# PP_4504 (LTXXQ domain protein), Pseudomonas putida [Q88EG1]

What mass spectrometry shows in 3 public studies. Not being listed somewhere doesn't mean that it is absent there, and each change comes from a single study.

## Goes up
• Pseudomonas putida KT2440 engineered strain 2595 | 48 h vs 8 h in tubes | quantified only in tube 48 h (n=3)

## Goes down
• Pseudomonas putida KT2440 isoprenol-producing CRISPRi strains | CRISPRi of PP_0812, PP_0815 vs control strain | 37× (n=3)
• Pseudomonas putida KT2440 cells | 50 uM PQQ vs DMSO, start-phase culture | 2× (n=4)